**VIT_16s0050g00390, Oxalate--CoA ligase, Vitis vinifera**

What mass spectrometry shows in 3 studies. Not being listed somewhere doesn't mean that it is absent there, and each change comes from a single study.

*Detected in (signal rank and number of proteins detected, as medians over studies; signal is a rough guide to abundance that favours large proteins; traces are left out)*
  berry skin (Vitis vinifera with Vitis labrusca) [#410 of 820 (1 study)]
  berry skin [#480 of 1000 (1 study)]
  leaf (Vitis vinifera with Grapevine red blotch virus) [#1400 of 3000 (1 study)]
  leaf [#1500 of 2900 (1 study)]

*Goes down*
  berry mesocarp of Niagara Rosada grapevine; veraison vs pre-veraison: 4.4-fold (n=3)
  berry mesocarp of Niagara Rosada grapevine; post-veraison vs pre-veraison: 10-fold (n=3)
  berry mesocarp of Niagara Rosada grapevine; post-veraison vs veraison: 2.2-fold (n=3)